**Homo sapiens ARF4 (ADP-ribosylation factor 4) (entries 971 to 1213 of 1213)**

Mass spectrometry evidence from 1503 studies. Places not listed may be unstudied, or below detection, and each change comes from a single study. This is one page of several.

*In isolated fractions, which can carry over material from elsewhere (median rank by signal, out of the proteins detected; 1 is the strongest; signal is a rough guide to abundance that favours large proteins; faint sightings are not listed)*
PNT2 cells, membranes  rank 820 of 3000 (1 study)
NCCIT cells, membranes  rank 870 of 3400 (1 study)
retinal pigment epithelium, mitochondria-enriched fraction  rank 960 of 4100 (1 study)
MCF7 cells, extracellular vesicles  rank 790 of 2600 (1 study)
SK-N-BE(2)-C cells, plasma membrane  rank 1100 of 4900 (1 study)
metastatic melanoma tissue, extracellular vesicles  rank 1200 of 6000 (1 study)
SU-DHL-5 cells, chromatin  rank 940 of 3400 (1 study)
white matter, extracellular vesicles  rank 970 of 3500 (1 study)
BEAS-2B cells, nucleus  rank 990 of 3600 (1 study)
angular gyrus, Sarkosyl-soluble fraction  rank 1100 of 4000 (1 study)
HCT116 cells, membranes  rank 1000 of 3800 (1 study)
naive pluripotent stem cells, chromatin  rank 1300 of 5600 (1 study)
Huh7 cells, cytoplasm  rank 1300 of 5700 (1 study)
HEK293 cells, mitochondria  rank 1500 of 7000 (2 studies, 1300 to 1600)
HEK293 cells, soluble fraction  rank 1200 of 4300 (1 study)
LAPC-4 cells, extracellular vesicles  rank 1400 of 5600 (1 study)
cerebral cortex, synaptoneurosomes  rank 1500 of 5400 (1 study)
glioblastoma cells, mitochondria-associated membranes  rank 1800 of 7500 (1 study)
fibroblasts, organelles (Homo sapiens with Murine respirovirus)  rank 1800 of 6700 (1 study)
fibroblasts, organelles  rank 1800 of 6700 (1 study)

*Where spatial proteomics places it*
dense cytosol (UniProt gives Golgi and membrane)  MRC-5 cells, fibroblasts
cytosol (UniProt gives Golgi and membrane)  NCI-H2009 cells, HFFF2 cells, SGBS adipocytes, SGBS preadipocytes
cytoplasm (UniProt gives Golgi and membrane)  MRC-5 cells, fibroblasts

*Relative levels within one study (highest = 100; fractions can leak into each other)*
thyroid cancer cells 100, pleura cancer cell lines 91, kidney cancer cell lines 77, central nervous system cancer cell lines 73, down to bone cancer cell lines 25
HBMEC/ciB cells crude membranes 100, hCMEC/D3 cells crude membranes 96, HBMEC/ciB cells plasma membrane 61, hCMEC/D3 cells plasma membrane 47
HCC1419 cells 100, BT-20 cells 75, T47D cells 63, SUM149PT cells 60, down to MCF7 cells 49
MDA-MB-231 cells 100, BT-549 cells 85, SUM185PE cells 78, HCC2157 cells 75, down to HCC1599 cells 51
hepatic stellate cells 100, liver sinusoidal endothelial cells 46, hepatocytes 44, Kupffer cells 22
foreskin fibroblasts 100, induced pluripotent stem cells 30, embryoid bodies 21
RKO cells 100, induced pluripotent stem cells 50, HT-29 cells 19
foreskin fibroblasts 100, embryoid bodies 51, embryonic stem cells 50
foreskin fibroblasts 100, embryoid bodies 62, embryonic stem cells 53
EBV B lymphoblastoid cells cell surface 100, KOPN-8 cells cell surface 82, BEL-1 cells cell surface 48, REH cells cell surface 39, down to SEM cells cell surface 22
Mono-Mac-6 cells 100, NB4 cells 82, MM6 cells 80, SD-1 cells 78, down to OCI-AML2 cells 30
RPMI-7951 cells 100, G-361 cells 94, SK-MEL-3 cells 92, A375 cells 48, down to SH-4 cells 33
SU.86.86 cells 100, KYSE-270 cells 36, COR-L24 cells 33, TT cells 27
Hs 766T cells 100, AsPC-1 cells 85, PL45 cells 61, MIA PaCa-2 cells 38
foreskin fibroblasts 100, 2102Ep cells 74, embryonic stem cells 38
Caco-2 cells membranes 100, PNT2 cells membranes 57, SK-BR-3 cells membranes 24
HFE cells 100, MKN cells 73, NUGC cells 49
iPSC-derived endothelial cells 100, HUVEC 50, induced pluripotent stem cells 29
fractions of trophectoderm stem cells: extracellular vesicles 100, whole 38, nanovesicles 8
RPE1 cells 100, U2OS cells 69, HCT116 cells 49, HEK293T cells 43
SNU-387 cells 100, SNU-182 cells 85, PLC/PRF/5 cells 80, HuH-6 cells 79, down to HLE cells 29
NCI-H1975 cells 100, LPS141 cells 98, SK-MEL-2 cells 88, SK-MEL-147 cells 78, down to K562 cells 24
AsPC-1 cells 100, HPAC cells 79, SW1990 cells 21, Panc 10.05 cells 17, down to PANC-1 cells 14
SNU-387 cells 100, SNU-182 cells 86, PLC/PRF/5 cells 82, Huh-6 cells 80, down to HLE cells 30
GIN28 cells 100, GIN31 cells 66, astrocytes 61, GIN8 cells 44
CaOV3 cells 100, SK-OV-3 cells 88, JHOC-5 cells 82, KURAMOCHI cells 77, down to A2780 cells 43
bone marrow reticulocytes 100, reticulocytes 33
fractions of neural stem cells: cytosol 100, whole 87, nucleus 33
fractions of HEK293T cells: REEP5-positive ER membrane vesicles 100, microsomes 40, whole 27

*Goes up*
human 22Rv1 prostate cancer cells vs human RWPE-1 benign prostate epithelial cells | 22Rv1 prostate cancer cells vs benign RWPE-1 cells, both in MEM | 1.8× (n=3)
ascending colon biopsies from pediatric patients | Crohn's disease affected area vs control | 1.7× (n=32)
ascending colon biopsies from pediatric patients | ulcerative colitis affected area vs control | 1.6× (n=30)
human ASC/TERT1 adipose-derived mesenchymal stem cells carrying an empty vector | osteogenic induction for 14 days vs growth medium (day 0), mock control cells | 2.1× (n=3)
high-abundance-protein-depleted serum from adult humans | COVID-19 patients vs healthy controls | 1.9× (n=7)
human bone marrow reticulocytes vs human circulating reticulocytes isolated from peripheral blood | bone marrow (immature) reticulocytes vs circulating reticulocytes | 2.7× (n=4)
human BT-549 breast cancer cells vs human MCF-10A breast epithelial cells | BT-549 triple-negative breast cancer cells vs non-tumorigenic MCF-10A cells | 1.5× (n=9)
human Calu-3 cells | SARS-CoV-2 infection (24 h) vs mock | 1.4× (n=3)
human cerebral organoids derived from stem cells | day 70 vs day 0 of differentiation | 1.5× (n=4)
human cerebral organoids derived from stem cells | day 120 vs day 0 of differentiation | 1.7× (n=4)
primary chronic lymphocytic leukemia B cells from peripheral blood of patients, cultured ex vivo | 96 h after BCR stimulation vs before stimulation | 1.9× (n=6)
cultured human cancer cells carrying mutant p53 R273H | p53 and p62 double knockdown vs control shRNA | 1.6× (n=2)
cultured human cells | covalent PIN1 inhibitor CL41 vs DMSO | 1.4× (n=2)
pan-cytokeratin-positive keratinocytes laser-microdissected from FFPE skin biopsies of people | toxic epidermal necrolysis vs healthy skin | 1.5× (n=5)
FACS-sorted erythroid cells from in vitro differentiation of human CD34+ hematopoietic stem and progenitor cells | orthochromatic stage vs polychromatophilic stage | 1.5× (n=4)
patient-derived GNS166 glioma stem cells cultured as adherent neural stem cell cultures | 5 µM FRB44 vs untreated | 1.6× (n=4)
human HAP1 cells | IFNα2a vs untreated, in USP18 knockout | 1.5× (n=3)
human HCC827 lung adenocarcinoma cells | gefitinib-resistant HCC827/GR vs parental HCC827 | 1.6× (n=3)
human HCCLM3 hepatocellular carcinoma cells | TGFB1 (10 ng/mL, 48 h) vs untreated | 1.6× (n=3)
human HEK293T cells | chronic heat stress 39 °C for 4 days vs 37 °C, Hsp90α knockout | 2× (n=3)
human HEK293T cells | chronic heat stress 39 °C for 1 day vs 37 °C, Hsp90β knockout | 1.6× (n=3)
human HEK293T cells | chronic heat stress 39 °C for 4 days vs 37 °C, Hsp90β knockout | 1.9× (n=3)
human HEK293T cells | MG132 vs DMSO in complete medium | 1.7× (n=4)
human HEK293T cells | MG132 vs DMSO in cysteine-free medium | 3.1× (n=4)
human HEK293T cells | MLN4924 vs DMSO in cysteine-free medium | 2.2× (n=4)
lysosomes purified from human HEK293T cells | LYSET knockout vs wild type | 2.8× (n=3)
human induced pluripotent stem cells undergoing hepatogenic differentiation | day 12 of hepatogenic differentiation vs day 0 undifferentiated | 2.2× (n=4)
human induced pluripotent stem cells undergoing hepatogenic differentiation | day 12 of HC3X differentiation vs day 0 undifferentiated | 2.6× (n=4)
human induced pluripotent stem cells undergoing hepatogenic differentiation | day 20 of HC3X differentiation vs day 0 undifferentiated | 2.5× (n=4)
human HFFF-TERT fibroblasts | MG132 (from 2 h after infection) vs no MG132, in vaccinia virus infection at 12 h | 1.5× (n=3)
human HT-1080 fibrosarcoma cells | elesclomol with CuCl2 vs vehicle (DMSO) | 1.5× (n=3)
human imBMEP-A immortalized bone marrow erythroid progenitor cells | day 7 vs day 0 of differentiation | 1.6× (n=8)
induced hepatocytes differentiated from human iPSCs in culture vs human induced pluripotent stem cells | induced hepatocytes vs iPSCs, both control | 3.4× (n=5)
human hiPSC-derived Ngn2-induced neurons vs human hiPSCs | Ngn2-induced neurons (18 days) vs hiPSCs | 1.6× (n=2)
human iPSC-derived NGN2-induced glial-free excitatory neurons (igNeurons) differentiated from iPSCs | day 40 neurons vs undifferentiated iPSCs | 1.6× (n=3)
human iPSC-derived cells carrying doxycycline-inducible NGN2, cultured feeder-free | day 14 of neuronal induction vs undifferentiated iPSCs | 1.6× (n=3)
laser-microdissected inner epidermis (excluding stratum corneum) of human skin biopsies | lesional vs non-lesional skin of psoriasis patients | 1.8× (n=8)
laser-microdissected inner epidermis (excluding stratum corneum) of human skin biopsies | lesional psoriasis skin vs healthy control skin | 1.5× (n=8)
human iPSC-derived endothelial cells vs human induced pluripotent stem cells | iPSC-derived endothelial cells (day 21) vs undifferentiated iPSCs | 3.6× (n=3)
human induced pluripotent stem cells differentiated into keratinocytes in culture | day 17 of differentiation vs day 0 | 2.2× (n=5)
human KOLF2.1J iPSCs differentiated into neurons in culture | day 7 of neuronal differentiation vs undifferentiated iPSCs | 1.7× (n=5)
human KOLF2.1J iPSCs differentiated into neurons in culture | day 10 of neuronal differentiation vs undifferentiated iPSCs | 2× (n=5)
human KOLF2.1J iPSCs differentiated into neurons in culture | day 14 of neuronal differentiation vs undifferentiated iPSCs | 2.2× (n=5)
human KOLF2.1J iPSCs differentiated into neurons in culture | day 21 of neuronal differentiation vs undifferentiated iPSCs | 2.1× (n=5)
human KOLF2.1J iPSCs differentiated into neurons in culture | day 28 of neuronal differentiation vs undifferentiated iPSCs | 2.2× (n=5)
human NGN3-inducible iPSC-derived neurons (NGN3m line) differentiated in culture | day 3 vs day 0 of doxycycline-induced NGN3 differentiation | 1.7× (n=3)
human Ff-I01 iPSCs differentiated into hepatocyte-like cells in 2D culture | day 13 of differentiation vs day 0 iPSCs | 1.6× (n=3)
human Ff-I01 iPSCs differentiated into hepatocyte-like cells in 2D culture | day 17 of differentiation vs day 0 iPSCs | 3.5× (n=2)
human Ff-I01 iPSCs differentiated into hepatocyte-like cells in 2D culture | day 21 of differentiation vs day 0 iPSCs | 3.8× (n=3)
lysosomes isolated by Lyso-IP from human K562 CRISPRi cells (total lysosomal extract) | ATP6V1E1 knockdown vs non-targeting control | 1.6× (n=3)
human K562 chronic myeloid leukemia cells and their imatinib-resistant derivative ImR | imatinib-resistant ImR vs parental K562, both drug-free | 1.7× (n=4)
human K562 cells stably transduced with a lentiviral vector | LIN28A overexpression vs empty vector | 1.8× (n=3)
adjacent non-tumour kidney tissue from patients with chromophobe renal cell carcinoma | chromophobe renal cell carcinoma tumour vs adjacent healthy kidney tissue | 1.7× (n=10)
formalin-fixed paraffin-embedded kidney explant tissue from humans | diabetic kidney disease vs non-diseased kidney | 1.5× (n=5)
human LNCaP prostate cancer cells vs human RWPE-1 benign prostate epithelial cells | LNCaP prostate cancer cells vs benign RWPE-1 cells, both in MEM | 2.2× (n=3)
human LNCaP cells grown in charcoal-stripped serum medium | 10 nM R1881 vs ethanol vehicle | 2.1× (n=3)
human LUHMES cells differentiated towards neurons in culture | day 15 of differentiation vs day 0, wild type | 1.5× (n=3)
airway cells laser-microdissected from human lung tissue sections | fibrotic honeycomb airways vs non-fibrotic control airways | 1.9× (n=6)
human MCF10A cells | TGF-β1 (10 days) vs untreated | 2.6× (n=2)
human MCF-7 breast cancer cells | FGF4 (24 h) vs control | 1.7× (n=3)
human MDA-MB-231 breast cancer cells | actinomycin D (18 h) vs untreated | 1.5× (n=5)
human MDA-MB-231 breast cancer cells vs human MCF-10A breast epithelial cells | MDA-MB-231 triple-negative breast cancer cells vs non-tumorigenic MCF-10A cells | 1.8× (n=9)
WHO grade I meningioma tumour tissue from patients | formalin-fixed paraffin-embedded vs fresh frozen preservation | 2.5× (n=8)
iPSC-derived neural stem cells from human donors | 3D neurosphere culture vs 2D monolayer culture | 1.6× (n=5)
human OMM2.5 uveal melanoma cells expressing Cas9 with a doxycycline-inducible CDS2 sgRNA | doxycycline-induced CDS2 knockout vs DMSO vehicle | 1.5× (n=3)
human pancreatic ductal adenocarcinoma cells | JWJ-01-306 (5 days) vs DMSO | 3.2× (n=3)
human pancreatic ductal adenocarcinoma cells | sotorasib plus JWJ-01-306 vs sotorasib alone (5 days) | 2.7× (n=3)
human PC3 prostate cancer cells vs human RWPE-1 benign prostate epithelial cells | PC3 prostate cancer cells vs benign RWPE-1 cells, both in MEM | 3.3× (n=3)
in vitro differentiated human SGBS adipocytes | 10 µM TBBPA vs DMSO (8 days) | 1.7× (n=4)
human SKBR3 cells | 10-fold excess cysteine vs complete medium (24 h) | 1.5× (n=3)
full-thickness skin biopsies from leg wounds of healthy older adults | 2 days after wounding vs 1 day after wounding | 1.6× (n=14)
full-thickness skin biopsies from leg wounds of healthy older adults | 7 days after wounding vs 1 day after wounding | 1.6× (n=14)
human SKOV3-IP1 ovarian cancer cells | 500 nM decitabine vs untreated | 1.7× (n=3)
human SW1222 colorectal cancer cells | hypoxia vs normoxia, both at pH 6.4 | 1.8× (n=3)
human SW1222 colorectal cancer cells | acidic pH 6.4 vs pH 7.4, both in hypoxia | 1.5× (n=3)
human U251 glioblastoma cells under continuous temozolomide treatment | temozolomide for 6 days vs untreated | 1.8× (n=5)
human U251 glioblastoma cells under continuous temozolomide treatment | temozolomide for 10 days vs untreated | 1.6× (n=5)
human U-2 OS osteosarcoma cells | CPSF6 knockdown vs non-silencing control, both at 37 °C | 1.5× (n=4)
human U-2 OS osteosarcoma cells | CPSF6 knockdown vs non-silencing control, both at 32 °C | 1.6× (n=4)

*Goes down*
primary human brain astrocytes cultured from healthy cortical tissue | SARS-CoV-2 infection vs mock | 1.5× (n=3)
primary human brain astrocytes cultured from healthy cortical tissue | HIV-1 and SARS-CoV-2 co-infection vs mock | 2.1× (n=3)
human neocortex-derived neuroepithelial stem cell cultures | 30 days of differentiation vs undifferentiated stem cells | 1.5× (n=3)
embryoid bodies differentiated from human hi12 iPSCs vs human hi12 induced pluripotent stem cells | embryoid bodies vs iPSCs | 1.3× (n=3)
esophageal biopsies from humans | Barrett's esophagus vs normal esophagus | 3.5× (n=5)
human induced pluripotent stem cells 201B7 vs human dermal fibroblasts HDF1388 in culture | iPSC 201B7 vs parental dermal fibroblasts | 2.6× (n=3)
human induced pluripotent stem cells differentiated into keratinocytes in culture | passage 0 vs day 17 of differentiation | 1.6× (n=5)
human Ff-I01 iPSCs differentiated into hepatocyte-like cells in 2D culture | day 7 of differentiation vs day 0 iPSCs | 1.8× (n=3)
immortalized human KM155C25 skeletal muscle satellite cells | differentiation day 1 (24 h) vs proliferating myoblasts (day -1) | 1.4× (n=3)
immortalized human KM155C25 skeletal muscle satellite cells | differentiation day 2 (48 h) vs proliferating myoblasts (day -1) | 1.5× (n=3)
immortalized human KM155C25 skeletal muscle satellite cells | differentiation day 3 (72 h) vs proliferating myoblasts (day -1) | 1.8× (n=3)
immortalized human KM155C25 skeletal muscle satellite cells | differentiation day 4 (96 h) vs proliferating myoblasts (day -1) | 2.2× (n=3)
liver tissue of patients with metastatic colorectal cancer vs colon tissue of patients with metastatic colorectal cancer | liver metastasis vs normal adjacent colon mucosa | 3.3× (n=4)
RIPA-insoluble protein fraction of human liver tissue | severe alcohol-related hepatitis vs alcohol-related cirrhosis | 1.9× (n=11)
formalin-fixed paraffin-embedded pancreas tissue from people | pancreatoblastoma vs normal | 1.9× (n=9)
formalin-fixed paraffin-embedded pancreas tissue from people | pancreatoblastoma vs acinar cell carcinoma | 1.6× (n=10)
membrane protein fraction (Triton X-114 detergent phase) of human SHEP21N neuroblastoma cells | 50 nM IMP1088 for 18 h vs DMSO | 1.6× (n=3)
urine of people in living kidney transplantation | recipients 4 weeks after transplantation vs donors before transplantation | 1.6× (n=23)

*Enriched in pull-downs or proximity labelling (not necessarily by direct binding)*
anti-FLAG pull-downs from human 293 cells transfected with FLAG-AK2 vs anti-FLAG pull-downs from human 293 cells transfected with empty vector | FLAG-AK2 pull-down vs empty vector pull-down, both SDA crosslinked in cells | 2.1× (n=3)
synthetic peptide pull-downs from human A375 melanoma cell lysate | RUNX1 Ser276 peptide pull-down vs beads only | 2.4× (n=3)
synthetic peptide pull-downs from human A375 melanoma cell lysate | RUNX1 Leu276 peptide pull-down vs beads only | 2.1× (n=3)
anti-HA pull-downs from human A549 cells constitutively expressing HA-tagged proteins | HA-ATL3 pull-down vs HA tag alone, dengue virus 2 infected | 8.2× (n=4)
anti-FLAG pull-downs from human BT-12 atypical teratoid rhabdoid tumor cells | 3xFLAG-AMBRA1 pull-down vs 3xFLAG alone | 2.2× (n=5)
anti-FLAG pull-downs from human cells expressing FLAG-tagged constructs | RP11-433J24.5 microprotein pull-down vs FLAG control | 3.3× (n=3)
GFP pull-downs from human cultured epithelial cells | TXNDC15-GFP pull-down vs control IP | 5.4× (n=2)
extracellular vesicles from primary human dermal fibroblasts cultured in serum-free medium vs conditioned medium of primary human dermal fibroblasts cultured in serum-free medium | extracellular vesicles vs conditioned medium | quantified only in DF vesicles (n=3)
BioID streptavidin pull-downs of BirA*-GR from human Flp-In T-REx 293 cells vs streptavidin pull-downs of BirA* control from human Flp-In T-REx 293 cells | BirA*-GR pull-down vs BirA* alone, both vehicle-treated | 3× (n=2)
anti-HA pull-downs from human glioblastoma cells | CD47 pull-down vs control vector | 2.1× (n=3)
anti-HA pull-downs from human glioblastoma cells | CD47 delta TM pull-down vs control vector | 4.1× (n=4)
anti-FLAG pull-downs from human HaCaT keratinocytes expressing FLAG-tagged dengue virus envelope protein | E273T envelope pull-down vs control pull-down | 6.6× (n=3)
GFP-Trap pull-downs from human HEK-293 T-REx Flp-In cells | GFP-METTL9 pull-down vs GFP alone | quantified only in GFP-METTL9 (n=3)
anti-FLAG pull-downs from human HEK293 cells transfected with FLAG-tagged constructs | FLAG-POLR3B wild type pull-down vs empty FLAG vector, both with riluzole | quantified only in WT riluzole (n=3)
anti-FLAG pull-downs from human HEK293 cells transfected with FLAG-tagged constructs | FLAG-POLR3B R103H pull-down vs empty FLAG vector, both with riluzole | quantified only in R103H riluzole (n=3)
Strep-Tactin pull-downs from human HEK293 cells with doxycycline-induced tagged protein expression | SLC12A6 pull-down vs GFP-SH control pull-down | 3.1× (n=2)
streptavidin pull-downs of miniTurbo proximity labelling in human Flp-In T-REx 293 cells | RIPK2-miniTurbo pull-down vs GFP-miniTurbo, both DMSO | 2.4× (n=3)
streptavidin pull-downs from human HEK293 Flp-In cells expressing doxycycline-induced TurboID-NUDT5, grown with adenosine and biotin vs streptavidin pull-downs from human HEK293 Flp-In cells expressing doxycycline-induced TurboID-GFP, grown with adenosine and biotin | TurboID-NUDT5 vs TurboID-GFP | 2.1× (n=3)
anti-FLAG pull-downs from human HEK293T cells expressing Flag-CDR1 vs anti-FLAG pull-downs from parental human HEK293T cells | Flag-CDR1 pull-down vs parental cell pull-down | 2.2× (n=3)
human 293T cells expressing APEX2 alone or APEX2-tagged ER exit site components | APEX2-SEC31A vs APEX2 alone, in TECPR2 mutant cells | 2.5× (n=4)
pull-downs of SFB-tagged proteins from human HEK293T cells | SFB-FAM134B pull-down vs SFB-empty pull-down, both with non-targeting siRNA | 2.1× (n=3)
anti-HA pull-downs from human HEK293T AIFM1 knockout cells | AIFM1-HA pull-down vs mock | 4.6× (n=4)
Strep-Tactin XT pull-downs from human HEK293T cell lysate | E6AP-Ub conjugate pull-down vs empty beads | 4.5× (n=3)
Strep-Tactin XT pull-downs from human HEK293T cell lysate | E6AP-Ub conjugate pull-down vs ubiquitin bait pull-down | 9.7× (n=3)
anti-myc pull-downs from human HEK293T cells | EMC1-myc (Bpa variants) pull-down vs empty vector control | 4.5× (n=4)
anti-FLAG pull-downs from mitochondria of human HEK293T cells | TOMM22-FLAG pull-down vs empty vector pull-down | 3.4× (n=4)
anti-GFP pull-downs from human HEK293T cells transfected with GFP constructs | BBS6-GFP pull-down vs GFP alone | quantified only in BBS6 bait (n=4)
anti-FLAG pull-downs from human Huh7 cells | ATG7(2) pull-down vs uninduced control pull-down | 3.8× (n=3)
anti-FLAG pull-downs from human Huh7 cells expressing FLAG-tagged dengue virus envelope protein | wild-type envelope pull-down vs control pull-down | 13× (n=3)
anti-FLAG pull-downs from human Huh7 cells expressing FLAG-tagged dengue virus envelope protein | E273T envelope pull-down vs control pull-down | 11× (n=3)
RIME pull-downs from human MCF-7 cells | TRIM24 pull-down vs IgG | quantified only in MCF-7 TRIM24 (n=4)
anti-GFP pull-downs from human MDA-MB-231 breast cancer cells stably expressing GFP or GFP-PRICKLE1 | GFP-PRICKLE1 pull-down vs GFP alone | 3.1× (n=2)
streptavidin pull-downs of biotinylated proteins from human MRC-5/hTERT lung fibroblasts expressing TurboID fusions | IFNAR1-TurboID vs Lyn11-GFP-TurboID, no IFN-α2 | 2.8× (n=2)
streptavidin pull-downs of biotinylated proteins from human MRC-5/hTERT lung fibroblasts expressing TurboID fusions | STAT1-TurboID vs TurboID-GFP, no IFN-α2 | 2× (n=3)
streptavidin pull-downs of biotinylated proteins from human MRC-5/hTERT lung fibroblasts expressing TurboID fusions | STAT1-TurboID vs TurboID-GFP, both with IFN-α2 for 20 min | 2.2× (n=3)
streptavidin pull-downs of biotinylated proteins from human MRC-5/hTERT lung fibroblasts expressing TurboID fusions | STAT1-TurboID vs TurboID-GFP, both with IFN-α2 for 120 min | 2.6× (n=3)
StcE E447D mucin pull-downs from human OVCAR-3 ovarian cancer cell lysate vs human OVCAR-3 ovarian cancer cell lysate | StcE E447D pull-down vs unenriched lysate | 66× (n=3)
streptavidin pull-downs from a human pancreatic cell line (KP4, Suit-2 or h6c7) expressing BirA* constructs | BirA*-KRasG12V pull-down vs BirA* alone, cells on plastic dishes | 3.4× (n=3)
anti-Strep pull-downs from KSHV-infected human TREx-BCBL1-RTA cells expressing strep-tagged proteins | vIRF1 AAA mutant pull-down vs GFP pull-down | quantified only in vIRF1 AAA (n=2)
streptavidin pull-downs of APEX-biotinylated proteins from tetracycline-induced human U2OS cells under sodium arsenate stress | G3BP1-APEX vs NES-APEX pull-down, both with QUMA-1 and arsenate stress | 3.8× (n=4)
anti-GFP pull-downs from human U2OS cells | GFP-VPS4a pull-down vs GFP control pull-down | 17× (n=3)
streptavidin pull-downs from human U87MG glioma cells | surface-biotinylated capture vs control capture, normoxia | 4.3× (n=3)
streptavidin pull-downs from human U87MG glioma cells | surface-biotinylated capture vs control capture, hypoxia | 12× (n=3)
streptavidin pull-downs from human U87MG glioma cells | endocytosed biotinylated capture vs control capture, normoxia | 5.5× (n=3)
streptavidin pull-downs from human U87MG glioma cells | endocytosed biotinylated capture vs control capture, hypoxia | 8.9× (n=3)

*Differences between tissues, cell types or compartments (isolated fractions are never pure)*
Homo sapiens A549 cells | late vs early endosomes, infected without amphotericin B | 1.6× lower (n=3)
Homo sapiens culture medium | CAF secretome vs colorectal cancer cell secretome | 1.3× higher (n=9)
Homo sapiens CD4+ T cells | nucleus vs cytosol, resting cells | 2.6× lower (n=3)
Homo sapiens CD4+ T cells | membrane/organelle fraction vs cytosol, resting cells | 2.1× lower (n=3)
cortical brain tissue of healthy adult humans | isolated cerebral vessels vs bulk cortical tissue | 2× lower (n=4)
Homo sapiens | cultured fibroblasts vs cultured keratinocytes | 3.8× higher (n=5)
conditioned medium of human DiFi colorectal cancer cells | exomeres vs extracellular vesicle pellet, 2D culture | 11× lower (n=3)
conditioned medium of human DiFi colorectal cancer cells | supermeres vs extracellular vesicle pellet, 2D culture | quantified only in EV pellet 2D (n=3)
conditioned medium of human DiFi colorectal cancer cells | supermeres vs extracellular vesicle pellet, 3D culture | 6.4× lower (n=3)
conditioned medium of human DiFi colorectal cancer cells grown in a 3D hollow-fiber bioreactor | non-vesicular fraction vs small EVs | 11× lower (n=4)
Homo sapiens | embryonic stem cells vs foreskin fibroblasts | 2.6× lower (n=3)
laser-capture microdissected formalin-fixed lung tissue from humans | epithelium overlying fibroblastic foci vs IPF alveoli | 2.2× higher (n=11)
Homo sapiens | fibroblastic focus vs adjacent alveoli | 1.7× higher (n=6)
laser-capture microdissected formalin-fixed lung tissue from humans | fibroblastic foci vs IPF alveoli | 1.9× higher (n=12)
Homo sapiens | fibroblasts vs iPSCs | 3.3× higher (n=3)
Homo sapiens | foreskin fibroblasts vs H9 embryonic stem cells | 1.8× higher (n=3)
Homo sapiens | foreskin fibroblasts vs HS980 embryonic stem cells | 1.9× higher (n=3)
Homo sapiens foreskin fibroblasts | nuclear vs cytoplasmic fraction, mock-infected | 3.4× lower (n=3)
Homo sapiens HBMEC/ciB cells | plasma membrane vs crude membrane in HBMEC/ciB cells | 1.6× lower (n=3)
Homo sapiens hCMEC/D3 cells | plasma membrane vs crude membrane in hCMEC/D3 cells | 2.1× lower (n=3)
Homo sapiens | immortalized HCMEC/D3 cells vs primary HBMVEC | 1.7× lower (n=3)
Homo sapiens HEK293F cells | nuclear fraction vs cytoplasmic fraction | 3.9× lower (n=4)
human HEK293T cells expressing cleavable epitope-tagged REEP5 | microsomes vs cell lysate | 1.4× higher (n=3)
Homo sapiens | hepatic stellate cells vs hepatocytes | 2.4× higher (n=3)
Homo sapiens | HepG2 cells vs PH5CH hepatocytes | 2× higher (n=3)
Homo sapiens | HUVECs vs iPSCs | 1.6× higher (n=3)
Homo sapiens | hiPS cells vs HEK293 cells, both carrying inducible KRAB-dCas9 | 1.7× higher (n=3)
extracellular vesicles from human MDA-MB-231 breast cancer cells | MoVes vs small EVs | 1.6× higher (n=3)
Homo sapiens | monocytes vs CD8+ T cells | 3.2× higher (n=4)
serum-free conditioned medium of human MRC5 lung fibroblasts | extracellular vesicle fraction vs soluble factor fraction | 3.5× higher (n=5)
human neural stem cells | nucleus vs whole cell input | 2.6× lower (n=4)
human neural stem cells | nucleus vs cytosol | 3× lower (n=4)
Homo sapiens | islets vs exocrine tissue, non-pregnant | 1.6× lower (n=6)
Homo sapiens | PC3 vs 22RV1 cells, both vehicle controls in full medium | 3.2× higher (n=2)
Homo sapiens | RKO cells vs iPSCs | 2× higher (n=3)
Homo sapiens | SCC-25 cells vs HSC-6 cells | 1.5× higher (n=3)
human SW480 colorectal cancer cells | small extracellular vesicles vs cell lysate | 3× higher (n=3)
human SW480 colorectal cancer cells | large extracellular vesicles vs cell lysate | 2.7× higher (n=3)
human SW480 colorectal cancer cells | small membrane-bound remnants vs cell lysate | 1.7× higher (n=3)
human SW620 colorectal cancer cells | small extracellular vesicles vs cell lysate | 2.7× higher (n=3)
human SW620 colorectal cancer cells | large extracellular vesicles vs cell lysate | 2.7× higher (n=3)
human SW620 colorectal cancer cells | small membrane-bound remnants vs cell lysate | 1.5× higher (n=3)
Homo sapiens trophectoderm stem cells | extruded nanovesicles vs whole cell lysate | 3.9× lower (n=5)
Homo sapiens trophectoderm stem cells | extracellular vesicles vs whole cell lysate | 2.8× higher (n=6)
laser-microdissected formalin-fixed post-mortem human brain tissue | white matter vs cortex in control brain | 2.4× higher (n=3)

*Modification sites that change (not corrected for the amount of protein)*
S147 phosphorylation (P18085): human BL-2 Burkitt lymphoma cells | 30 min anti-IgM stimulation vs unstimulated, both with DMSO solvent | 1.8× higher (n=2)
S147 phosphorylation (P18085): differentiated human SGBS adipocytes at day 12 vs human SGBS preadipocytes | differentiated adipocytes (solvent) vs preadipocytes | quantified only in preadipocytes (n=4)
S147 phosphorylation (P18085): human skin-derived mast cells cultured from skin | SCF (8 min) vs untreated | 2.1× lower (n=3)
S147 phosphorylation (P18085): human skin-derived mast cells cultured from foreskin tissue | SCF (8 min) vs untreated | 2.1× lower (n=3)